**3-Methoxytyramine**

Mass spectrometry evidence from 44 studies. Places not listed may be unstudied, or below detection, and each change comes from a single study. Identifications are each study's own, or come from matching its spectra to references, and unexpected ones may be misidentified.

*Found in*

urine (Homo sapiens) | 5 studies
blood plasma (Homo sapiens) | 4 studies
feces (Homo sapiens) | 4 studies
blood serum (Homo sapiens) | 3 studies
cerebral cortex (Mus musculus) | 2 studies
feces (microbial community with Homo sapiens) | 2 studies
edible part (Allium cepa) | 1 study
stem (Beta vulgaris) | 1 study
edible part (Beta vulgaris) | 1 study
blood serum (Canis lupus familiaris) | 1 study
cultured cells (Eggerthella lenta) | 1 study
cultured cells (Fusobacterium nucleatum) | 1 study
liver (Homo sapiens) | 1 study
cord blood plasma (Homo sapiens) | 1 study
saliva (Homo sapiens) | 1 study
tumor-associated myeloid cells (Homo sapiens) | 1 study
vitreous humor (Homo sapiens) | 1 study
hepatic portal vein serum (Macaca fascicularis) | 1 study
kidney (Mus musculus) | 1 study
brain (Mus musculus) | 1 study
urine (Mus musculus with Bacteroides thetaiotaomicron) | 1 study
urine (Mus musculus with Clostridium sporogenes) | 1 study
hypothalamus neurons (Mus musculus) | 1 study
liver (Mus musculus) | 1 study
blood plasma (Mus musculus) | 1 study
blood serum (Mus musculus) | 1 study
feces (Mus musculus) | 1 study
T cells (Mus musculus) | 1 study
leaf (Piper) | 1 study
hippocampus (Rattus norvegicus) | 1 study
cortex (Rattus norvegicus) | 1 study
hypothalamus (Rattus norvegicus) | 1 study
kidney (Rattus norvegicus) | 1 study
adrenal gland (Rattus norvegicus) | 1 study
colon (Rattus norvegicus) | 1 study
tuber skin (Solanum tuberosum with Colletotrichum coccodes) | 1 study
edible part (Spinacia oleracea) | 1 study
cultured cells (Veillonella parvula) | 1 study

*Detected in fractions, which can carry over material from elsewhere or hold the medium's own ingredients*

cultured cells, ethyl acetate extract of culture broth (Escherichia coli) | 1 study
lymphoblastoid cell lines, culture medium (Homo sapiens) | 1 study
cultured cells, culture medium (Veillonella parvula) | 1 study

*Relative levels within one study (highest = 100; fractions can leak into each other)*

Mus musculus: basal ganglia 100, thalamus 4, olfactory bulb 3, hypothalamus 2, down to cerebellum 1

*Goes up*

grain-based chow vs low-fiber purified diet, both with anti-PD-1 [feces of female C57BL/6J mice bearing subcutaneous tumors]: 5.7x (n=6)

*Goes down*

high-cellulose purified diet with 1.9% inulin vs low-fiber purified diet, both with anti-PD-1 [feces of female C57BL/6J mice bearing subcutaneous tumors]: 2.3x (n=6)

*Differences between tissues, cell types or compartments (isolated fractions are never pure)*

cerebellum vs cerebral cortex [brain regions of 92-week-old wild-type C57BL/6N mice]: 56x lower (n=16)
olfactory bulb vs cerebral cortex [brain regions of 92-week-old wild-type C57BL/6N mice]: 4.4x higher (n=15)